== CELE_ZK1010.2 (DUF155 domain-containing protein), Caenorhabditis elegans [G5EEZ0] ==

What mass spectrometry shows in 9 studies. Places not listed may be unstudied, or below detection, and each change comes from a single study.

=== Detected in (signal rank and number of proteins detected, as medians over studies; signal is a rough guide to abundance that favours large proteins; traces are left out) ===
* young adult; #1800 of 5200 (2 studies, 1700 to 1900)
* whole organism; #2400 of 5200 (2 studies, 2300 to 2400)
* whole animal; #2500 of 5500 (2 studies, 2300 to 2700)
* gonad; #1700 of 2500 (1 study)

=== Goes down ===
* UV-B (60 mJ/cm2, 6 h) vs mock treatment — whole L1 larvae of Caenorhabditis elegans (wild type N2) — 1.8-fold (n=5)
* 200 µg/mL silica nanoparticles vs water mock control — whole 4-day-old adult Caenorhabditis elegans EG1285 unc-47p::GFP GABAergic reporter worms — 2.4-fold (n=6)